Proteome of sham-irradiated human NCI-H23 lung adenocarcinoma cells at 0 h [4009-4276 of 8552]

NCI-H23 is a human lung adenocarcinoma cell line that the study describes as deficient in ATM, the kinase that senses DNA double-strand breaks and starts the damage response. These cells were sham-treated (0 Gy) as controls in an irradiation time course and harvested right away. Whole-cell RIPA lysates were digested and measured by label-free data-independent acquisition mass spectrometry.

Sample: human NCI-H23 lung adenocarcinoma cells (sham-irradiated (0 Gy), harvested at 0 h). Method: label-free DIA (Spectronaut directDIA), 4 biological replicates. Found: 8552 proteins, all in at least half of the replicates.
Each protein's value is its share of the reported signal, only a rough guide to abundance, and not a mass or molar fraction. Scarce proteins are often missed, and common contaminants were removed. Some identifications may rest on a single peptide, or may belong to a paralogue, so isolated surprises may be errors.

HGFAC: 19 ppm; SSU72: 19 ppm; SLC12A4: 19 ppm; FAM8A1: 19 ppm; ACAT2: 19 ppm; FCF1: 19 ppm; EIF1AX: 19 ppm; NXN: 19 ppm; NECAP2: 19 ppm; AHCTF1: 19 ppm; SZRD1: 19 ppm; ITPR1: 19 ppm; RBFA: 19 ppm; P3H4: 19 ppm; PLK1: 19 ppm; CIAO3: 19 ppm; GALE: 19 ppm; BBLN: 19 ppm; ARID3A: 19 ppm; EIF2D: 19 ppm.
EXOSC3: 19 ppm; EXOSC9: 19 ppm; MED26: 19 ppm; RAB5A: 19 ppm; PRRC2B: 19 ppm; SUMO3: 19 ppm; RHOC: 19 ppm; EED: 19 ppm; DAB2: 19 ppm; WBP4: 19 ppm; APOBEC3B: 19 ppm; VPS50: 19 ppm; BRCC3: 18 ppm; GUSB: 18 ppm; ARHGAP12: 18 ppm; TPD52: 18 ppm; PDLIM1: 18 ppm; ACYP2: 18 ppm; RAI14: 18 ppm; DDI2: 18 ppm.
POLR2K: 18 ppm; GOSR2: 18 ppm; ZNF598: 18 ppm; GABARAP: 18 ppm; EGFL7: 18 ppm; BICD2: 18 ppm; GNG11: 18 ppm; ZNF281: 18 ppm; PMS1: 18 ppm; ZNF217: 18 ppm; B4GAT1: 18 ppm; FUCA1: 18 ppm; NVL: 18 ppm; DIAPH2: 18 ppm; NOL12: 18 ppm; RHBDD2: 18 ppm; MED25: 18 ppm; ITPR2: 18 ppm; TBCE: 18 ppm; AMMECR1: 18 ppm.
STRADB: 18 ppm; MCAM: 18 ppm; TTC27: 18 ppm; THUMPD3: 18 ppm; AFF4: 18 ppm; NDRG3: 18 ppm; PPM1L: 18 ppm; COPS5: 18 ppm; SLC2A8: 18 ppm; PSIP1: 18 ppm; AMZ2: 18 ppm; ZNF654: 18 ppm; BICRA: 18 ppm, seen in 3 of 4; CSTB: 18 ppm; OSMR: 18 ppm; POLE4: 18 ppm; SLMAP: 18 ppm; LRRC57: 18 ppm; TYSND1: 18 ppm; BAD: 18 ppm.
TIMP1: 18 ppm; RAB11FIP5: 18 ppm; C11orf68: 18 ppm; KIFBP: 18 ppm; USF1: 18 ppm; MEX3D: 18 ppm; SDHAF3: 18 ppm; PANX1: 18 ppm; MBLAC2: 18 ppm; URM1: 18 ppm; MRFAP1: 18 ppm; OVCA2: 18 ppm; NME6: 18 ppm; BIN3: 18 ppm; CYP2S1: 18 ppm; CRMP1: 18 ppm; COG8: 18 ppm; MYL9: 18 ppm; NABP1: 18 ppm; P3H3: 18 ppm.
TNFSF8: 18 ppm; ZDHHC13: 18 ppm; TSSC4: 18 ppm; DOHH: 18 ppm; BDH1: 18 ppm; PXMP4: 18 ppm; RAB27B: 18 ppm; NR2C2: 18 ppm; RSRC2: 18 ppm; PGM2: 18 ppm; SLC17A5: 18 ppm; COA4: 18 ppm; RHBDD1: 18 ppm; PEPD: 18 ppm; MTFMT: 18 ppm; TUBB8: 18 ppm; ERMP1: 18 ppm; PPIL2: 18 ppm; REPIN1: 18 ppm; MTMR9: 18 ppm.
CPNE2: 18 ppm; FOXJ3: 18 ppm; RMC1: 18 ppm; GATAD2A: 18 ppm; CHST14: 18 ppm; TMEM101: 18 ppm; CROT: 18 ppm; ASS1: 18 ppm; CBX8: 18 ppm; CKM: 18 ppm; SNX24: 18 ppm; KNOP1: 18 ppm; XPNPEP1: 18 ppm; UPF3B: 18 ppm; HPF1: 18 ppm; RBM5: 18 ppm; TTC17: 18 ppm; SPECC1: 18 ppm; COMMD8: 18 ppm; ARHGAP35: 18 ppm.
ATP2B4: 18 ppm; REEP4: 18 ppm; CFAP53: 18 ppm; GCA: 18 ppm; GABPB1: 18 ppm; ELP2: 18 ppm; YBEY: 18 ppm; NOA1: 18 ppm; TMEM50A: 18 ppm; GCC2: 18 ppm; PPM1F: 18 ppm; WDR64: 18 ppm, seen in 3 of 4; TFIP11: 17 ppm; CTDP1: 17 ppm; ZC3H7B: 17 ppm; COG4: 17 ppm; ZNF148: 17 ppm; CNOT3: 17 ppm; NPC1: 17 ppm; RGS19: 17 ppm.
TRIOBP: 17 ppm; INTS14: 17 ppm; ABLIM1: 17 ppm; SLC37A4: 17 ppm; CZIB: 17 ppm; IFI30: 17 ppm; SS18L2: 17 ppm; OSBPL9: 17 ppm; PKP3: 17 ppm; TM2D3: 17 ppm; MYPN: 17 ppm; SLC25A16: 17 ppm; LACTB: 17 ppm; FMR1: 17 ppm; AFTPH: 17 ppm; POLA2: 17 ppm; TMEM127: 17 ppm; GEMIN2: 17 ppm; YIPF1: 17 ppm; MLKL: 17 ppm.
TSGA10: 17 ppm; RAB33B: 17 ppm; MUC1: 17 ppm; MNAT1: 17 ppm; FADD: 17 ppm; MCUB: 17 ppm; CAMK2D: 17 ppm; UBE2A: 17 ppm; NOMO1: 17 ppm; ARLN: 17 ppm; POLG: 17 ppm; FLVCR1: 17 ppm; KTI12: 17 ppm; POTEI: 17 ppm; ATP7A: 17 ppm; ANAPC4: 17 ppm; FOXM1: 17 ppm; GCC1: 17 ppm; ACTG1: 17 ppm; GPR89A/GPR89B: 17 ppm.
CIRBP: 17 ppm; CLEC3B: 17 ppm; MYBL2: 17 ppm; AKT1S1: 17 ppm; DOCK1: 17 ppm; MFSD1: 17 ppm; ETS1: 17 ppm; NIPBL: 17 ppm; SGO2: 17 ppm; SH3BP4: 17 ppm; SPIN1: 17 ppm; SMAD2: 17 ppm; UBE2D1/UBE2D4: 17 ppm; TRPM4: 17 ppm; MTM1: 17 ppm; PTRHD1: 17 ppm; TMEM208: 17 ppm; TAF2: 17 ppm; KIF3A: 17 ppm; UVRAG: 17 ppm.
SIRT3: 17 ppm; ETV3: 17 ppm; UAP1: 17 ppm; SP3: 17 ppm; AIRIM: 17 ppm; C1GALT1C1: 17 ppm; PPTC7: 17 ppm; MKRN2: 17 ppm; PECR: 17 ppm; CCNDBP1: 17 ppm; HOXC9: 17 ppm; PSME4: 17 ppm; RBBP9: 17 ppm; IPO8: 17 ppm; SELENOM: 17 ppm; GPRIN1: 17 ppm; LENG1: 17 ppm; AARSD1: 17 ppm; SEC61G: 17 ppm; PACS1: 17 ppm.
XPOT: 17 ppm; LDAH: 17 ppm; PITHD1: 17 ppm; LANCL2: 17 ppm; ANAPC5: 17 ppm; RBM6: 17 ppm; SAR1A: 17 ppm; GNB4: 17 ppm; PLA2G15: 17 ppm; CD109: 17 ppm; CBFB: 17 ppm; CASP3: 17 ppm; PPIG: 17 ppm; SHOC2: 17 ppm; KEAP1: 17 ppm; GULP1: 17 ppm; PNKD: 17 ppm; LSM5: 17 ppm; DOLPP1: 17 ppm; SAP30BP: 17 ppm.
WRNIP1: 16 ppm; RNPEPL1: 16 ppm; AGO2: 16 ppm; IAH1: 16 ppm; RSRC1: 16 ppm; CNTNAP1: 16 ppm; HSD17B7: 16 ppm; SFT2D3: 16 ppm.